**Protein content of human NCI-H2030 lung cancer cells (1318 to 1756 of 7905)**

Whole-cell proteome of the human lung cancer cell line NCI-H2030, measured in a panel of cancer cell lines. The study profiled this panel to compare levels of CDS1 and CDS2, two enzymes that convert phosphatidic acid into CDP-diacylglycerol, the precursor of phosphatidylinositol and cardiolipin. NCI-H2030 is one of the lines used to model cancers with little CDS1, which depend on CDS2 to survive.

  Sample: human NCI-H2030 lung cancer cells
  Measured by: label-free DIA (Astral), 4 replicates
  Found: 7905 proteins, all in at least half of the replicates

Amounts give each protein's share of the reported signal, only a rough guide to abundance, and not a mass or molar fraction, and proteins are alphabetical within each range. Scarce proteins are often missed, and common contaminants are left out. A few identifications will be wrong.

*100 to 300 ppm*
gene	name
ACADM	Medium-chain specific acyl-CoA dehydrogenase, mitochondrial
ACTL6A	Actin-like protein 6A
ACYP1	Acylphosphatase-1
AKR7A2	Aflatoxin B1 aldehyde reductase member 2
AP3D1	AP-3 complex subunit delta-1
API5	Apoptosis inhibitor 5
ARL6IP1	ADP-ribosylation factor-like protein 6-interacting protein 1
ATP1B3	Sodium/potassium-transporting ATPase subunit beta-3
ATP5IF1	ATPase inhibitor, mitochondrial
BAG3	BAG family molecular chaperone regulator 3
BICD2	Protein bicaudal D homolog 2
CA2	Carbonic anhydrase 2
CASP3	Caspase-3
CBFB	Core-binding factor subunit beta
CCNK	Cyclin-K
CD9	CD9 antigen
CEBPZ	CCAAT/enhancer-binding protein zeta
CELF1	CUGBP Elav-like family member 1
CFL2	Cofilin-2
CHD4	Chromodomain-helicase-DNA-binding protein 4
CHMP3	Charged multivesicular body protein 3
CHMP6	Charged multivesicular body protein 6
CHP1	Calcineurin B homologous protein 1
CLINT1	Clathrin interactor 1
CLUH	Clustered mitochondria protein homolog
CNBP	CCHC-type zinc finger nucleic acid binding protein
COPS3	COP9 signalosome complex subunit 3
COPS5	COP9 signalosome complex subunit 5
COX16	Cytochrome c oxidase assembly protein COX16 homolog, mitochondrial
CPSF2	Cleavage and polyadenylation specificity factor subunit 2
CSNK2A3/CSNK2A1	Casein kinase II subunit alpha 3
CTNND1	Catenin delta-1
CWF19L1	CWF19-like protein 1
DAD1	Dolichyl-diphosphooligosaccharide--protein glycosyltransferase subunit DAD1
DCTN3	Dynactin subunit 3
DRG1	Developmentally-regulated GTP-binding protein 1
DUSP3	Dual specificity protein phosphatase 3
DYNC1LI1	Cytoplasmic dynein 1 light intermediate chain 1
DYNLL1	Dynein light chain 1, cytoplasmic
EIF4G2	Eukaryotic translation initiation factor 4 gamma 2
EMC6	ER membrane protein complex subunit 6
EMG1	Ribosomal RNA small subunit methyltransferase NEP1
ENAH	Protein enabled homolog
ENO3	Beta-enolase
EXOSC10	Exosome complex component 10
FARSA	Phenylalanine--tRNA ligase alpha subunit
FTSJ3	pre-rRNA 2'-O-ribose RNA methyltransferase FTSJ3
FXR2	RNA-binding protein FXR2
GALK1	Galactokinase
GNAI3	Guanine nucleotide-binding protein G(i) subunit alpha-3
GNB1	Guanine nucleotide-binding protein G(I)/G(S)/G(T) subunit beta-1
GNL3	Guanine nucleotide-binding protein-like 3
GTF2I	General transcription factor II-I
GYG1	Glycogenin-1
H2BC13/H2BC5/H2BC14/…	Histone H2B type 1-L
HADH	Hydroxyacyl-coenzyme A dehydrogenase, mitochondrial
HCCS	Holocytochrome c-type synthase
HDAC1	Histone deacetylase 1
HDHD5	Haloacid dehalogenase-like hydrolase domain-containing 5
HGS	Hepatocyte growth factor-regulated tyrosine kinase substrate
HSPA14	Heat shock 70 kDa protein 14
IARS2	Isoleucine--tRNA ligase, mitochondrial
IGF2BP3	Insulin-like growth factor 2 mRNA-binding protein 3
IL18	Interleukin-18
IPO9	Importin-9
IRF3	Interferon regulatory factor 3
ISOC1	Isochorismatase domain-containing protein 1
LARP1	La-related protein 1
LBR	Delta(14)-sterol reductase LBR
LUC7L2	Putative RNA-binding protein Luc7-like 2
MAD2L1	Mitotic spindle assembly checkpoint protein MAD2A
ME1	NADP-dependent malic enzyme
METAP1	Methionine aminopeptidase 1
MPHOSPH10	U3 small nucleolar ribonucleoprotein protein MPP10
MRPS22	Small ribosomal subunit protein mS22
MSH2	DNA mismatch repair protein Msh2
MYO1B	Unconventional myosin-Ib
NAMPT	Nicotinamide phosphoribosyltransferase
NAPA	Alpha-soluble NSF attachment protein
NCAPG	Condensin complex subunit 3
NDUFA13	NADH dehydrogenase [ubiquinone] 1 alpha subcomplex subunit 13
NDUFS3	NADH dehydrogenase [ubiquinone] iron-sulfur protein 3, mitochondrial
NDUFV3	NADH dehydrogenase [ubiquinone] flavoprotein 3, mitochondrial
NHP2	H/ACA ribonucleoprotein complex subunit 2
NIBAN2	Protein Niban 2
NIPSNAP1	Protein NipSnap homolog 1
NQO2	Ribosyldihydronicotinamide dehydrogenase [quinone]
NSA2	Ribosome biogenesis protein NSA2 homolog
NSF	Vesicle-fusing ATPase
NUDT1	Oxidized purine nucleoside triphosphate hydrolase
NUMA1	Nuclear mitotic apparatus protein 1
NUP205	Nuclear pore complex protein Nup205
OCIAD1	OCIA domain-containing protein 1
OSGEP	tRNA N6-adenosine threonylcarbamoyltransferase
PAK1IP1	p21-activated protein kinase-interacting protein 1
PALS1	Protein PALS1
PDP1	[Pyruvate dehydrogenase [acetyl-transferring]]-phosphatase 1, mitochondrial
PFDN4	Prefoldin subunit 4
PGM2	Phosphopentomutase
PHPT1	14 kDa phosphohistidine phosphatase
PITPNA	Phosphatidylinositol transfer protein alpha isoform
PLOD3	Multifunctional procollagen lysine hydroxylase and glycosyltransferase LH3
PNPT1	Polyribonucleotide nucleotidyltransferase 1, mitochondrial
POFUT1	GDP-fucose protein O-fucosyltransferase 1
POLDIP2	Polymerase delta-interacting protein 2
POLR2E	DNA-directed RNA polymerases I, II, and III subunit RPABC1
POR	NADPH--cytochrome P450 reductase
PPP1R18	Phostensin
PSIP1	PC4 and SFRS1-interacting protein
PSMD3	26S proteasome non-ATPase regulatory subunit 3
PSMD5	26S proteasome non-ATPase regulatory subunit 5
PSMF1	Proteasome inhibitor PI31 subunit
PSMG1	Proteasome assembly chaperone 1
PSMG2	Proteasome assembly chaperone 2
PURA	Transcriptional activator protein Pur-alpha
RAB33B	Ras-related protein Rab-33B
RNF114	E3 ubiquitin-protein ligase RNF114
RO60	RNA-binding protein RO60
RRBP1	Ribosome-binding protein 1
SAMHD1	Deoxynucleoside triphosphate triphosphohydrolase SAMHD1
SCD	Stearoyl-CoA desaturase
SCFD1	Sec1 family domain-containing protein 1
SCO1	Protein SCO1 homolog, mitochondrial
SCP2	Sterol carrier protein 2
SCRN1	Secernin-1
SF1	Splicing factor 1
SGTA	Small glutamine-rich tetratricopeptide repeat-containing protein alpha
SHTN1	Shootin-1
SKIC8	Superkiller complex protein 8
SLC16A1	Monocarboxylate transporter 1
SLC2A1	Solute carrier family 2, facilitated glucose transporter member 1
SNAP29	Synaptosomal-associated protein 29
SNX1	Sorting nexin-1
SRPK1	SRSF protein kinase 1
STRBP	Spermatid perinuclear RNA-binding protein
SUCLG2	Succinate--CoA ligase [GDP-forming] subunit beta, mitochondrial
TCERG1	Transcription elongation regulator 1
TERF2IP	Telomeric repeat-binding factor 2-interacting protein 1
THEM6	Protein THEM6
TMEM214	Transmembrane protein 214
TMEM43	Transmembrane protein 43
TMOD3	Tropomodulin-3
TPBG	Trophoblast glycoprotein
TRAPPC3	Trafficking protein particle complex subunit 3
TRIM25	E3 ubiquitin/ISG15 ligase TRIM25
TTLL12	Tubulin--tyrosine ligase-like protein 12
TUBB6	Tubulin beta-6 chain
TWF1	Twinfilin-1
TXLNA	Alpha-taxilin
TXNDC9	Thioredoxin domain-containing protein 9
TXNRD2	Thioredoxin reductase 2, mitochondrial
TYMP	Thymidine phosphorylase
UBE2Z	Ubiquitin-conjugating enzyme E2 Z
UBLCP1	Ubiquitin-like domain-containing CTD phosphatase 1
UGGT1	UDP-glucose:glycoprotein glucosyltransferase 1
YTHDF2	YTH domain-containing family protein 2
ZC3H15	Zinc finger CCCH domain-containing protein 15

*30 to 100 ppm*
gene	protein
AAMP	Angio-associated migratory cell protein
AASDHPPT	L-aminoadipate-semialdehyde dehydrogenase-phosphopantetheinyl transferase
ACD	Adrenocortical dysplasia protein homolog
ACSS2	Acetyl-coenzyme A synthetase, cytoplasmic
AFG3L2	Mitochondrial inner membrane m-AAA protease component AFG3L2
AGFG1	Arf-GAP domain and FG repeat-containing protein 1
AGPS	Alkyldihydroxyacetonephosphate synthase, peroxisomal
AIP	AH receptor-interacting protein
AK1	Adenylate kinase isoenzyme 1
AKT1S1	Proline-rich AKT1 substrate 1
AQR	RNA helicase aquarius
ARHGEF2	Rho guanine nucleotide exchange factor 2
ARL1	ADP-ribosylation factor-like protein 1
ARPC5L	Actin-related protein 2/3 complex subunit 5-like protein
ATAD3A	ATPase family AAA domain-containing protein 3A
ATP1A2	Sodium/potassium-transporting ATPase subunit alpha-2
ATP5MK	ATP synthase F(0) complex subunit k, mitochondrial
ATP6V1B2	V-type proton ATPase subunit B, brain isoform
ATXN2L	Ataxin-2-like protein
BABAM2	BRISC and BRCA1-A complex member 2
BAX	Apoptosis regulator BAX
BRCC3	Lys-63-specific deubiquitinase BRCC36
C11orf98	Uncharacterized protein C11orf98
C9orf78	Splicing factor C9orf78
CACNA1E	Voltage-dependent R-type calcium channel subunit alpha-1E
CAST	Calpastatin
CAVIN2	Caveolae-associated protein 2
CBX1	Chromobox protein homolog 1
CCDC12	Coiled-coil domain-containing protein 12
CCDC6	Coiled-coil domain-containing protein 6
CD151	CD151 antigen
CD2BP2	CD2 antigen cytoplasmic tail-binding protein 2
CDC34	Ubiquitin-conjugating enzyme E2 R1
CDC5L	Cell division cycle 5-like protein
CDK6	Cyclin-dependent kinase 6
CETN2	Centrin-2
CFDP1	Craniofacial development protein 1
CHCHD2/CHCHD2P9	Coiled-coil-helix-coiled-coil-helix domain-containing protein 2
CHMP4A	Charged multivesicular body protein 4a
CIAO1	Probable cytosolic iron-sulfur protein assembly protein CIAO1
CLIP1	CAP-Gly domain-containing linker protein 1
CMBL	Carboxymethylenebutenolidase homolog
COG2	Conserved oligomeric Golgi complex subunit 2
COPS2	COP9 signalosome complex subunit 2
COPS6	COP9 signalosome complex subunit 6
COPZ1	Coatomer subunit zeta-1
COX20	Cytochrome c oxidase assembly protein COX20, mitochondrial
CRACD	Capping protein-inhibiting regulator of actin dynamics
CRK	Adapter molecule crk
CRKL	Crk-like protein
CSNK1A1	Casein kinase I isoform alpha
CSTF3	Cleavage stimulation factor subunit 3
CUL4B	Cullin-4B
CXADR	Coxsackievirus and adenovirus receptor
CYB5A	Cytochrome b5
CYRIB	CYFIP-related Rac1 interactor B
DCPS	m7GpppX diphosphatase
DDX46	Probable ATP-dependent RNA helicase DDX46
DDX56	Probable ATP-dependent RNA helicase DDX56
DENR	Density-regulated protein
DERA	Deoxyribose-phosphate aldolase
DHCR24	Delta(24)-sterol reductase
DHX29	ATP-dependent RNA helicase DHX29
DHX30	ATP-dependent RNA helicase DHX30
DNAJB11	DnaJ homolog subfamily B member 11
DNAJB2	DnaJ homolog subfamily B member 2
DNAJC9	DnaJ homolog subfamily C member 9
DPM1	Dolichol-phosphate mannosyltransferase subunit 1
DUSP23	Dual specificity protein phosphatase 23
EHD1	EH domain-containing protein 1
EPDR1	Mammalian ependymin-related protein 1
ERP44	Endoplasmic reticulum resident protein 44
ESYT1	Extended synaptotagmin-1
EXOSC4	Exosome complex component RRP41
FAM3C	Protein FAM3C
FAM98A	Protein FAM98A
FDX1	Adrenodoxin, mitochondrial
FTO	Alpha-ketoglutarate-dependent dioxygenase FTO
GAR1	H/ACA ribonucleoprotein complex subunit 1
GBA1	Lysosomal acid glucosylceramidase
GCHFR	GTP cyclohydrolase 1 feedback regulatory protein
GLG1	Golgi apparatus protein 1
GM2A	Ganglioside GM2 activator
GNL1	Guanine nucleotide-binding protein-like 1
GNPNAT1	Glucosamine 6-phosphate N-acetyltransferase
GOLGA5	Golgin subfamily A member 5
GPX8	Probable glutathione peroxidase 8
GRB2	Growth factor receptor-bound protein 2
GSTK1	Glutathione S-transferase kappa 1
GTF2A2	Transcription initiation factor IIA subunit 2
H2BC1/H2BK1/H2BC26/…	Histone H2B type 1-A
HBS1L	HBS1-like protein
HCFC1	Host cell factor 1
HEBP2	Heme-binding protein 2
HEXB	Beta-hexosaminidase subunit beta
HIBADH	3-hydroxyisobutyrate dehydrogenase, mitochondrial
HMOX2	Heme oxygenase 2
HSP90AB2P	Putative heat shock protein HSP 90-beta 2
HSPA4L	Heat shock 70 kDa protein 4L
IDE	Insulin-degrading enzyme
IGF2R	Cation-independent mannose-6-phosphate receptor
ILKAP	Integrin-linked kinase-associated serine/threonine phosphatase 2C
ILVBL	2-hydroxyacyl-CoA lyase 2
IMPA1	Inositol monophosphatase 1
INF2	Inverted formin-2
ITPA	Inosine triphosphate pyrophosphatase
JAGN1	Protein jagunal homolog 1
KDM1A	Lysine-specific histone demethylase 1A
KGD4	Alpha-ketoglutarate dehydrogenase component 4
KIF11	Kinesin-like protein KIF11
KPNA4	Importin subunit alpha-3
KRAS	GTPase KRas
KRR1	KRR1 small subunit processome component homolog
L2HGDH	L-2-hydroxyglutarate dehydrogenase, mitochondrial
LACTB2	Endoribonuclease LACTB2
LAMB1	Laminin subunit beta-1
LLPH	Protein LLP homolog
LPCAT1	Lysophosphatidylcholine acyltransferase 1
LRPAP1	Alpha-2-macroglobulin receptor-associated protein
LSM14A	Protein LSM14 homolog A
MACF1	Microtubule-actin cross-linking factor 1, isoforms 1/2/3/4/5
MACROH2A2	Core histone macro-H2A.2
MAGT1	Dolichyl-diphosphooligosaccharide--protein glycosyltransferase subunit MAGT1
MANF	Mesencephalic astrocyte-derived neurotrophic factor
MAP1LC3B2/MAP1LC3B	Microtubule-associated protein 1 light chain 3 beta 2
MAT2B	Methionine adenosyltransferase 2 subunit beta
MBOAT7	Membrane-bound acylglycerophosphatidylinositol O-acyltransferase MBOAT7
MCMBP	Mini-chromosome maintenance complex-binding protein
MIA2	Melanoma inhibitory activity protein 2
MISP	Mitotic interactor and substrate of PLK1
MORF4L2	Mortality factor 4-like protein 2
MRPL15	Large ribosomal subunit protein uL15m
MRPL9	Large ribosomal subunit protein bL9m
MRPS18B	Small ribosomal subunit protein mS40
MRPS28	Small ribosomal subunit protein bS1m
MRPS30	Large ribosomal subunit protein mL65
MRPS9	Small ribosomal subunit protein uS9m
MTA2	Metastasis-associated protein MTA2
MTHFD1L	Monofunctional C1-tetrahydrofolate synthase, mitochondrial
MTPAP	Poly(A) RNA polymerase, mitochondrial
NAA10	N-alpha-acetyltransferase 10
NAA50	N-alpha-acetyltransferase 50
NAE1	NEDD8-activating enzyme E1 regulatory subunit
NCAPD2	Condensin complex subunit 1
NCBP1	Nuclear cap-binding protein subunit 1
NCLN	BOS complex subunit NCLN
NDUFA10	NADH dehydrogenase [ubiquinone] 1 alpha subcomplex subunit 10, mitochondrial
NDUFA6	NADH dehydrogenase [ubiquinone] 1 alpha subcomplex subunit 6
NDUFA7	NADH dehydrogenase [ubiquinone] 1 alpha subcomplex subunit 7
NDUFB10	NADH dehydrogenase [ubiquinone] 1 beta subcomplex subunit 10
NDUFB4	NADH dehydrogenase [ubiquinone] 1 beta subcomplex subunit 4
NDUFS5	NADH dehydrogenase [ubiquinone] iron-sulfur protein 5
NDUFS8	NADH dehydrogenase [ubiquinone] iron-sulfur protein 8, mitochondrial
NDUFV1	NADH dehydrogenase [ubiquinone] flavoprotein 1, mitochondrial
NFKB2	Nuclear factor NF-kappa-B p100 subunit
NIPSNAP2	Protein NipSnap homolog 2
NIT2	Omega-amidase NIT2
NME3	Nucleoside diphosphate kinase 3
NOC3L	Nucleolar complex protein 3 homolog
NOMO1/NOMO2	BOS complex subunit NOMO1
NPM3	Nucleoplasmin-3
NRBP1	Nuclear receptor-binding protein
NT5DC1	5'-nucleotidase domain-containing protein 1
NT5E	5'-nucleotidase
NUDCD1	NudC domain-containing protein 1
NUP153	Nuclear pore complex protein Nup153
NUP210	Nuclear pore membrane glycoprotein 210
PACSIN2	Protein kinase C and casein kinase substrate in neurons protein 2
PAK2	Serine/threonine-protein kinase PAK 2
PARN	Poly(A)-specific ribonuclease PARN
PGK2	Phosphoglycerate kinase 2
PITPNM1	Membrane-associated phosphatidylinositol transfer protein 1
PLCB3	1-phosphatidylinositol 4,5-bisphosphate phosphodiesterase beta-3
PLOD1	Procollagen-lysine,2-oxoglutarate 5-dioxygenase 1
PLOD2	Procollagen-lysine,2-oxoglutarate 5-dioxygenase 2
PLS1	Plastin-1
PMPCA	Mitochondrial-processing peptidase subunit alpha
POLE3	DNA polymerase epsilon subunit 3
POLR2A	DNA-directed RNA polymerase II subunit RPB1
POLR2B	DNA-directed RNA polymerase II subunit RPB2
POLR2H	DNA-directed RNA polymerases I, II, and III subunit RPABC3
POLRMT	DNA-directed RNA polymerase, mitochondrial
PPA2	Inorganic pyrophosphatase 2, mitochondrial
PPID	Peptidyl-prolyl cis-trans isomerase D
PPME1	Protein phosphatase methylesterase 1
PPOX	Protoporphyrinogen oxidase
PPP1CC	Serine/threonine-protein phosphatase PP1-gamma catalytic subunit
PPP2R2A	Serine/threonine-protein phosphatase 2A 55 kDa regulatory subunit B alpha isoform
PPP2R5D	Serine/threonine-protein phosphatase 2A 56 kDa regulatory subunit delta isoform
PPP6C	Serine/threonine-protein phosphatase 6 catalytic subunit
PRCP	Lysosomal Pro-X carboxypeptidase
PRKAR2A	cAMP-dependent protein kinase type II-alpha regulatory subunit
PRPF31	U4/U6 small nuclear ribonucleoprotein Prp31
PRPF4	U4/U6 small nuclear ribonucleoprotein Prp4
PRPS2	Ribose-phosphate pyrophosphokinase 2
PRRC1	Protein PRRC1
PSPH	Phosphoserine phosphatase
QKI	KH domain-containing RNA-binding protein QKI
RAB11A	Ras-related protein Rab-11A
RAE1	mRNA export factor RAE1
RANBP6	Ran-binding protein 6
RBM17	Splicing factor 45
RDH10	Retinol dehydrogenase 10
RFC2	Replication factor C subunit 2
RIOK1	Serine/threonine-protein kinase RIO1
RMDN1	Regulator of microtubule dynamics protein 1
RNMT	mRNA cap guanine-N(7) methyltransferase
RPIA	Ribose-5-phosphate isomerase
RPL39/RPL39P5	Large ribosomal subunit protein eL39
RPP30	Ribonuclease P protein subunit p30
RPRD1B	Regulation of nuclear pre-mRNA domain-containing protein 1B
RPS4Y1	Small ribosomal subunit protein eS4, Y isoform 1
RPS6KA1	Ribosomal protein S6 kinase alpha-1
RRP1	Ribosomal RNA processing protein 1 homolog A
RRP9	U3 small nucleolar RNA-interacting protein 2
RSU1	Ras suppressor protein 1
SAMM50	Sorting and assembly machinery component 50 homolog
SAR1B	Small COPII coat GTPase SAR1B
SEC31A	Protein transport protein Sec31A
SEC62	Translocation protein SEC62
SEPTIN11	Septin-11
SEPTIN6	Septin-6
SLC25A10	Mitochondrial dicarboxylate carrier
SLC25A12	Electrogenic aspartate/glutamate antiporter SLC25A12, mitochondrial
SMAD2	Mothers against decapentaplegic homolog 2
SMAP	Small acidic protein
SMARCA5	SWI/SNF-related matrix-associated actin-dependent regulator of chromatin subfamily A member 5
SMU1	WD40 repeat-containing protein SMU1
SNRPE	Small nuclear ribonucleoprotein E
SNX2	Sorting nexin-2
SPCS2	Signal peptidase complex subunit 2
SRSF5	Serine/arginine-rich splicing factor 5
STAT1	Signal transducer and activator of transcription 1-alpha/beta
STIM1	Stromal interaction molecule 1
STUB1	E3 ubiquitin-protein ligase CHIP
SUN2	SUN domain-containing protein 2
SUPT5H	Transcription elongation factor SPT5
SVIL	Supervillin
SWAP70	Switch-associated protein 70
SYAP1	Synapse-associated protein 1
TACC2	Transforming acidic coiled-coil-containing protein 2
TAP2	Antigen peptide transporter 2
TAPBP	Tapasin
TIAL1	Nucleolysin TIAR
TIMM13	Mitochondrial import inner membrane translocase subunit Tim13
TK1	Thymidine kinase, cytosolic
TLN2	Talin-2
TM9SF4	Transmembrane 9 superfamily member 4
TMED1	Transmembrane emp24 domain-containing protein 1
TMED9	Transmembrane emp24 domain-containing protein 9
TMEM248	Transmembrane protein 248
TMEM33	Transmembrane protein 33
TNPO3	Transportin-3
TOMM20	Mitochondrial import receptor subunit TOM20 homolog
TOP2B	DNA topoisomerase 2-beta
TP53RK	EKC/KEOPS complex subunit TP53RK
TRA2A	Transformer-2 protein homolog alpha
TRMT10C	tRNA methyltransferase 10 homolog C
TSFM	Elongation factor Ts, mitochondrial
TSPYL1	Testis-specific Y-encoded-like protein 1
TST	Thiosulfate sulfurtransferase
TSTD1	Thiosulfate:glutathione sulfurtransferase
TUBG1/TUBG2	Tubulin gamma-1 chain
U2SURP	U2 snRNP-associated SURP motif-containing protein
UBA3	NEDD8-activating enzyme E1 catalytic subunit
UBE2H	Ubiquitin-conjugating enzyme E2 H
UBQLN1	Ubiquilin-1
UBXN1	UBX domain-containing protein 1
UCHL3	Ubiquitin carboxyl-terminal hydrolase isozyme L3
UMPS	Uridine 5'-monophosphate synthase
UPF1	Regulator of nonsense transcripts 1
UROD	Uroporphyrinogen decarboxylase
UTP18	U3 small nucleolar RNA-associated protein 18 homolog
UTRN	Utrophin
VPS4A	Vacuolar protein sorting-associated protein 4A
WASHC4	WASH complex subunit 4
XPNPEP1	Xaa-Pro aminopeptidase 1
XRN2	5'-3' exoribonuclease 2
YKT6	Synaptobrevin homolog YKT6
ZC3H18	Zinc finger CCCH domain-containing protein 18
ZC3HAV1	Zinc finger CCCH-type antiviral protein 1
ZFR	Zinc finger RNA-binding protein